# FAM229B (Protein FAM229B), Homo sapiens

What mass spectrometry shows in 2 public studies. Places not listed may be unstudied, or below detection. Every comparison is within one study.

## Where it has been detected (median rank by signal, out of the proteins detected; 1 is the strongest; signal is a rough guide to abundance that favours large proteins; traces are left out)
• iPSC-derived dopaminergic neurons — no. 2700 of 8800 (1 study)

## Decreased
• MG132 vs DMSO in cysteine-free medium, in human HEK293T cells: 1.6-fold (n=4)
• MLN4924 vs DMSO in cysteine-free medium, in human HEK293T cells: 1.8-fold (n=4)